## Sus scrofa tropomyosin alpha-1 chain isoform X7 (XP_005659575.1)

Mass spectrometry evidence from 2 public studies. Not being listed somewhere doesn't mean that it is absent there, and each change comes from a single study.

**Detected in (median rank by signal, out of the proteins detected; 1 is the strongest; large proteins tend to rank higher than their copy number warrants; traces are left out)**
- heart	rank 86 of 1700 (1 study)
- skeletal muscle	rank 100 of 1800 (2 studies, 84 to 120)
- skeletal muscle (upper arm)	rank 100 of 1600 (1 study)

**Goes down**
- skeletal muscle of domestic pigs; DMD exon 52 deletion vs wild type, 4 months old: 1.9-fold (n=4)